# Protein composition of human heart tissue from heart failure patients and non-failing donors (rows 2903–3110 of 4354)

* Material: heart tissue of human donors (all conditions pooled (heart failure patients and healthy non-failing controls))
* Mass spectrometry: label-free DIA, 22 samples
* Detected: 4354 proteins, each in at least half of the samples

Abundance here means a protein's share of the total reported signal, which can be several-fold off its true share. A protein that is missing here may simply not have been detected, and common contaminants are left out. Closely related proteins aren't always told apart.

2903. PPFIBP1 (Liprin-beta-1) | 8.7 ppm
2904. KIAA1217 (Sickle tail protein homolog) | 8.7 ppm
2905. TARS2 (Threonine--tRNA ligase, mitochondrial) | 8.7 ppm
2906. PDE12 (2',5'-phosphodiesterase 12) | 8.7 ppm
2907. G6PD (Glucose-6-phosphate 1-dehydrogenase) | 8.7 ppm
2908. PAM (Peptidyl-glycine alpha-amidating monooxygenase) | 8.6 ppm
2909. CYBRD1 (Plasma membrane ascorbate-dependent reductase CYBRD1) | 8.6 ppm, found in 20 of 22
2910. SNRPB2 (U2 small nuclear ribonucleoprotein B'') | 8.6 ppm
2911. TOM1 (Target of Myb1 membrane trafficking protein) | 8.6 ppm
2912. FHL3 (Four and a half LIM domains protein 3) | 8.6 ppm
2913. WNK1 (Serine/threonine-protein kinase WNK1) | 8.6 ppm
2914. ITIH5 (Inter-alpha-trypsin inhibitor heavy chain H5) | 8.6 ppm
2915. DNAJC10 (DnaJ homolog subfamily C member 10) | 8.6 ppm
2916. SMARCA2 (SWI/SNF-related matrix-associated actin-dependent regulator of chromatin subfamily A member 2) | 8.6 ppm
2917. MRPS10 (Small ribosomal subunit protein uS10m) | 8.6 ppm
2918. SYPL2 (Synaptophysin-like protein 2) | 8.6 ppm
2919. ITGA5 (Integrin alpha-5) | 8.6 ppm
2920. CARS1 (Cysteine--tRNA ligase, cytoplasmic) | 8.6 ppm
2921. ALG9 (Alpha-1,2-mannosyltransferase ALG9) | 8.6 ppm
2922. NUMA1 (Nuclear mitotic apparatus protein 1) | 8.6 ppm
2923. PLTP (Phospholipid transfer protein) | 8.6 ppm
2924. SF3B6 (Splicing factor 3B subunit 6) | 8.5 ppm
2925. GOLT1B (Vesicle transport protein GOT1B) | 8.5 ppm
2926. PLPP7 (Inactive phospholipid phosphatase 7) | 8.5 ppm
2927. LMNB1 (Lamin-B1) | 8.5 ppm
2928. ARMT1 (Damage-control phosphatase ARMT1) | 8.5 ppm
2929. METTL26 (Methyltransferase-like 26) | 8.5 ppm
2930. LRRC57 (Leucine-rich repeat-containing protein 57) | 8.5 ppm
2931. NUP93 (Nuclear pore complex protein Nup93) | 8.5 ppm
2932. FOXRED1 (FAD-dependent oxidoreductase domain-containing protein 1) | 8.5 ppm
2933. CLIP1 (CAP-Gly domain-containing linker protein 1) | 8.5 ppm
2934. CCDC124 (Coiled-coil domain-containing protein 124) | 8.5 ppm
2935. EPM2AIP1 (EPM2A-interacting protein 1) | 8.4 ppm
2936. ARVCF (Splicing regulator ARVCF) | 8.4 ppm
2937. SDHAF1 (Succinate dehydrogenase assembly factor 1, mitochondrial) | 8.4 ppm
2938. RHOQ (Rho-related GTP-binding protein RhoQ) | 8.4 ppm
2939. APOM (Apolipoprotein M) | 8.4 ppm, found in 20 of 22
2940. MAP4K4 (Mitogen-activated protein kinase kinase kinase kinase 4) | 8.4 ppm
2941. FCGR3A (Low affinity immunoglobulin gamma Fc region receptor III-A) | 8.4 ppm
2942. PCOLCE (Procollagen C-endopeptidase enhancer 1) | 8.4 ppm
2943. ANO6 (Anoctamin-6) | 8.4 ppm
2944. RPA1 (Replication protein A 70 kDa DNA-binding subunit) | 8.4 ppm
2945. ARRB1 (Beta-arrestin-1) | 8.4 ppm
2946. PPP2R2D (Serine/threonine-protein phosphatase 2A 55 kDa regulatory subunit B delta isoform) | 8.4 ppm
2947. SYNJ1 (Synaptojanin-1) | 8.4 ppm
2948. EXOC7 (Exocyst complex component 7) | 8.4 ppm
2949. JMJD7 (Bifunctional peptidase and (3S)-lysyl hydroxylase JMJD7) | 8.4 ppm
2950. PLA2G15 (Lysosomal phospholipase A and acyltransferase) | 8.4 ppm
2951. COL21A1 (Collagen alpha-1(XXI) chain) | 8.4 ppm
2952. IGSF8 (Immunoglobulin superfamily member 8) | 8.4 ppm
2953. KIF13B (Kinesin-like protein KIF13B) | 8.3 ppm
2954. JAGN1 (Protein jagunal homolog 1) | 8.3 ppm
2955. TRAPPC2L (Trafficking protein particle complex subunit 2-like protein) | 8.3 ppm
2956. ARHGEF6 (Rho guanine nucleotide exchange factor 6) | 8.3 ppm
2957. PRKN (E3 ubiquitin-protein ligase parkin) | 8.3 ppm
2958. THYN1 (Thymocyte nuclear protein 1) | 8.3 ppm
2959. EIF2B1 (Translation initiation factor eIF2B subunit alpha) | 8.3 ppm
2960. MTMR6 (Phosphatidylinositol-3,5-bisphosphate 3-phosphatase MTMR6) | 8.3 ppm
2961. SEPTIN6 (Septin-6) | 8.3 ppm
2962. SEPHS2 (Selenide, water dikinase 2) | 8.2 ppm
2963. TOP1 (DNA topoisomerase 1) | 8.2 ppm
2964. FHOD3 (FH1/FH2 domain-containing protein 3) | 8.2 ppm
2965. CPTP (Ceramide-1-phosphate transfer protein) | 8.2 ppm
2966. MYCBP (c-Myc-binding protein) | 8.2 ppm
2967. EFHD2 (EF-hand domain-containing protein D2) | 8.2 ppm
2968. UBAC1 (Ubiquitin-associated domain-containing protein 1) | 8.2 ppm
2969. BTN2A1 (Butyrophilin subfamily 2 member A1) | 8.2 ppm
2970. RAB33B (Ras-related protein Rab-33B) | 8.2 ppm
2971. PPIG (Peptidyl-prolyl cis-trans isomerase G) | 8.2 ppm
2972. SF3A1 (Splicing factor 3A subunit 1) | 8.2 ppm
2973. NBAS (NBAS subunit of NRZ tethering complex) | 8.2 ppm
2974. RAB2B (Ras-related protein Rab-2B) | 8.1 ppm
2975. LMF2 (Lipase maturation factor 2) | 8.1 ppm
2976. SRRT (Serrate RNA effector molecule homolog) | 8.1 ppm
2977. STYXL2 (Serine/threonine/tyrosine-interacting-like protein 2) | 8.1 ppm
2978. VPS26C (Vacuolar protein sorting-associated protein 26C) | 8.1 ppm
2979. MTPAP (Poly(A) RNA polymerase, mitochondrial) | 8.1 ppm
2980. H2AX (Histone H2AX) | 8.1 ppm
2981. POTEKP (Putative beta-actin-like protein 3) | 8 ppm, found in 19 of 22
2982. SLC3A2 (Amino acid transporter heavy chain SLC3A2) | 8 ppm, found in 21 of 22
2983. CAB39L (Calcium-binding protein 39-like) | 8 ppm
2984. CD109 (CD109 antigen) | 8 ppm
2985. TPD52 (Tumor protein D52) | 8 ppm
2986. ZFYVE26 (Zinc finger FYVE domain-containing protein 26) | 8 ppm
2987. BST1 (ADP-ribosyl cyclase/cyclic ADP-ribose hydrolase 2) | 8 ppm
2988. CPSF6 (Cleavage and polyadenylation specificity factor subunit 6) | 8 ppm
2989. MTFR1L (Mitochondrial fission regulator 1-like) | 8 ppm
2990. ADCK5 (Uncharacterized aarF domain-containing protein kinase 5) | 8 ppm
2991. PPP1R14A (Protein phosphatase 1 regulatory subunit 14A) | 8 ppm
2992. ICAM1 (Intercellular adhesion molecule 1) | 8 ppm
2993. NAA50 (N-alpha-acetyltransferase 50) | 8 ppm
2994. SELENOT (Thioredoxin reductase-like selenoprotein T) | 8 ppm
2995. APOB (Apolipoprotein B-100) | 8 ppm
2996. DHRSX (Polyprenol dehydrogenase) | 7.9 ppm
2997. EXOC4 (Exocyst complex component 4) | 7.9 ppm
2998. PUF60 (Poly(U)-binding-splicing factor PUF60) | 7.9 ppm
2999. YME1L1 (ATP-dependent zinc metalloprotease YME1L1) | 7.9 ppm
3000. BZW1 (eIF5-mimic protein 2) | 7.9 ppm
3001. MFF (Mitochondrial fission factor) | 7.9 ppm
3002. MTUS2 (Microtubule-associated tumor suppressor candidate 2) | 7.9 ppm
3003. EXOC5 (Exocyst complex component 5) | 7.9 ppm
3004. SCPEP1 (Retinoid-inducible serine carboxypeptidase) | 7.9 ppm
3005. EFEMP2 (EGF-containing fibulin-like extracellular matrix protein 2) | 7.9 ppm
3006. CLPX (ATP-dependent clpX-like chaperone, mitochondrial) | 7.9 ppm
3007. SNRNP40 (U5 small nuclear ribonucleoprotein 40 kDa protein) | 7.9 ppm
3008. ATL3 (Atlastin-3) | 7.9 ppm
3009. PIGT (GPI-anchor transamidase component PIGT) | 7.9 ppm
3010. WIPI2 (WD repeat domain phosphoinositide-interacting protein 2) | 7.9 ppm, found in 21 of 22
3011. NUMB (Protein numb homolog) | 7.9 ppm
3012. SON (Protein SON) | 7.9 ppm
3013. MBNL1 (Muscleblind-like protein 1) | 7.8 ppm, found in 21 of 22
3014. LAMTOR2 (Ragulator complex protein LAMTOR2) | 7.8 ppm
3015. PAXX (Protein PAXX) | 7.8 ppm
3016. USP10 (Ubiquitin carboxyl-terminal hydrolase 10) | 7.8 ppm
3017. HPR (Haptoglobin-related protein) | 7.8 ppm
3018. BPNT2 (Golgi-resident adenosine 3',5'-bisphosphate 3'-phosphatase) | 7.8 ppm
3019. SERPINA4 (Kallistatin) | 7.8 ppm
3020. DNAJC30 (DnaJ homolog subfamily C member 30, mitochondrial) | 7.8 ppm
3021. INPP5K (Inositol polyphosphate 5-phosphatase K) | 7.8 ppm
3022. RPRD1B (Regulation of nuclear pre-mRNA domain-containing protein 1B) | 7.8 ppm
3023. DNAJC7 (DnaJ homolog subfamily C member 7) | 7.8 ppm
3024. SF3A3 (Splicing factor 3A subunit 3) | 7.8 ppm
3025. ACOX3 (Peroxisomal acyl-coenzyme A oxidase 3) | 7.8 ppm
3026. WDR45B (WD repeat domain phosphoinositide-interacting protein 3) | 7.8 ppm
3027. HACD2 (Very-long-chain (3R)-3-hydroxyacyl-CoA dehydratase 2) | 7.8 ppm
3028. SLC25A42 (Mitochondrial coenzyme A transporter SLC25A42) | 7.8 ppm
3029. GNG11 (Guanine nucleotide-binding protein G(I)/G(S)/G(O) subunit gamma-11) | 7.8 ppm
3030. DBN1 (Drebrin) | 7.8 ppm
3031. NUDT5 (ADP-sugar pyrophosphatase) | 7.8 ppm
3032. AIDA (Axin interactor, dorsalization-associated protein) | 7.8 ppm
3033. OGT (UDP-N-acetylglucosamine--peptide N-acetylglucosaminyltransferase 110 kDa subunit) | 7.8 ppm
3034. AAMP (Angio-associated migratory cell protein) | 7.8 ppm
3035. SERPINE2 (Glia-derived nexin) | 7.8 ppm
3036. IGF1R (Insulin-like growth factor 1 receptor) | 7.8 ppm, found in 21 of 22
3037. B3GLCT (Beta-1,3-glucosyltransferase) | 7.8 ppm
3038. WDR82 (WD repeat-containing protein 82) | 7.8 ppm
3039. PLOD3 (Multifunctional procollagen lysine hydroxylase and glycosyltransferase LH3) | 7.8 ppm
3040. TANC1 (Protein TANC1) | 7.7 ppm
3041. SRP54 (Signal recognition particle subunit SRP54) | 7.7 ppm
3042. MIA2 (Melanoma inhibitory activity protein 2) | 7.7 ppm, found in 21 of 22
3043. GALNT16 (Polypeptide N-acetylgalactosaminyltransferase 16) | 7.7 ppm
3044. GCA (Grancalcin) | 7.7 ppm
3045. AIG1 (Androgen-induced gene 1 protein) | 7.7 ppm
3046. ITM2B (Integral membrane protein 2B) | 7.7 ppm
3047. UBE3A (Ubiquitin-protein ligase E3A) | 7.7 ppm
3048. PAIP1 (Polyadenylate-binding protein-interacting protein 1) | 7.7 ppm
3049. FBLIM1 (Filamin-binding LIM protein 1) | 7.7 ppm
3050. DRAP1 (Dr1-associated corepressor) | 7.7 ppm
3051. UAP1L1 (UDP-N-acetylhexosamine pyrophosphorylase-like protein 1) | 7.7 ppm
3052. CKAP5 (Cytoskeleton-associated protein 5) | 7.7 ppm
3053. CYGB (Cytoglobin) | 7.7 ppm
3054. SGTA (Small glutamine-rich tetratricopeptide repeat-containing protein alpha) | 7.7 ppm
3055. SH3GL1 (Endophilin-A2) | 7.7 ppm, found in 21 of 22
3056. GOLGA5 (Golgin subfamily A member 5) | 7.7 ppm
3057. MMP23B (Matrix metalloproteinase-23) | 7.7 ppm
3058. UTRN (Utrophin) | 7.7 ppm
3059. CSNK1D (Casein kinase I isoform delta) | 7.7 ppm
3060. EIF3M (Eukaryotic translation initiation factor 3 subunit M) | 7.7 ppm
3061. CTSF (Cathepsin F) | 7.7 ppm
3062. TAOK1 (Serine/threonine-protein kinase TAO1) | 7.7 ppm
3063. ABCB6 (ATP-binding cassette sub-family B member 6) | 7.6 ppm
3064. ATP6V1C1 (V-type proton ATPase subunit C 1) | 7.6 ppm
3065. PPP3CC (Serine/threonine-protein phosphatase 2B catalytic subunit gamma isoform) | 7.6 ppm
3066. CD58 (Lymphocyte function-associated antigen 3) | 7.6 ppm
3067. P4HA2 (Prolyl 4-hydroxylase subunit alpha-2) | 7.6 ppm
3068. ACBD3 (Golgi resident protein GCP60) | 7.6 ppm
3069. MMRN2 (Multimerin-2) | 7.6 ppm
3070. IGLV1-40 (Immunoglobulin lambda variable 1-40) | 7.6 ppm, found in 18 of 22
3071. MRPL30 (Large ribosomal subunit protein uL30m) | 7.6 ppm
3072. RBM4 (RNA-binding protein 4) | 7.6 ppm
3073. OVCA2 (Esterase OVCA2) | 7.6 ppm
3074. BAX (Apoptosis regulator BAX) | 7.6 ppm
3075. FAM185A (Protein FAM185A) | 7.6 ppm, found in 21 of 22
3076. POGLUT3 (Protein O-glucosyltransferase 3) | 7.6 ppm
3077. LMOD1 (Leiomodin-1) | 7.5 ppm
3078. UBE2D2 (Ubiquitin-conjugating enzyme E2 D2) | 7.5 ppm, found in 21 of 22
3079. PRG2 (Bone marrow proteoglycan) | 7.5 ppm, found in 21 of 22
3080. NMD3 (60S ribosomal export protein NMD3) | 7.5 ppm
3081. FBXO22 (F-box only protein 22) | 7.5 ppm
3082. HM13 (Signal peptide peptidase) | 7.5 ppm
3083. PHYHD1 (Phytanoyl-CoA dioxygenase domain-containing protein 1) | 7.5 ppm, found in 21 of 22
3084. TOR1AIP2 (Torsin-1A-interacting protein 2) | 7.5 ppm
3085. PPP2R3A (Serine/threonine-protein phosphatase 2A regulatory subunit B'' subunit alpha) | 7.5 ppm
3086. RANBP3 (Ran-binding protein 3) | 7.5 ppm
3087. NUBP1 (Cytosolic Fe-S cluster assembly factor NUBP1) | 7.5 ppm
3088. INSR (Insulin receptor) | 7.5 ppm
3089. FAM98C (Protein FAM98C) | 7.4 ppm
3090. GIPC1 (PDZ domain-containing protein GIPC1) | 7.4 ppm
3091. RFTN1 (Raftlin) | 7.4 ppm
3092. IFT27 (Intraflagellar transport protein 27 homolog) | 7.4 ppm
3093. ATL2 (Atlastin-2) | 7.4 ppm
3094. EFNA5 (Ephrin-A5) | 7.4 ppm, found in 20 of 22
3095. SNCA (Alpha-synuclein) | 7.4 ppm, found in 21 of 22
3096. TTLL12 (Tubulin--tyrosine ligase-like protein 12) | 7.4 ppm
3097. ERGIC3 (Endoplasmic reticulum-Golgi intermediate compartment protein 3) | 7.4 ppm
3098. SEC61G (Protein transport protein Sec61 subunit gamma) | 7.4 ppm, found in 20 of 22
3099. NSUN2 (RNA cytosine C(5)-methyltransferase NSUN2) | 7.4 ppm
3100. PNPLA8 (Calcium-independent phospholipase A2-gamma) | 7.4 ppm
3101. C4B (Complement C4-B) | 7.4 ppm, found in 20 of 22
3102. PTDSS2 (Phosphatidylserine synthase 2) | 7.4 ppm
3103. ZC3HAV1 (Zinc finger CCCH-type antiviral protein 1) | 7.4 ppm
3104. MARS2 (Methionine--tRNA ligase, mitochondrial) | 7.4 ppm
3105. EDC4 (Enhancer of mRNA-decapping protein 4) | 7.4 ppm, found in 21 of 22
3106. CARM1 (Histone-arginine methyltransferase CARM1) | 7.4 ppm
3107. STAU2 (Double-stranded RNA-binding protein Staufen homolog 2) | 7.4 ppm
3108. PPTC7 (Protein phosphatase PTC7 homolog) | 7.3 ppm
3109. UNC45A (Protein unc-45 homolog A) | 7.3 ppm, found in 20 of 22
3110. APP (Amyloid-beta precursor protein) | 7.3 ppm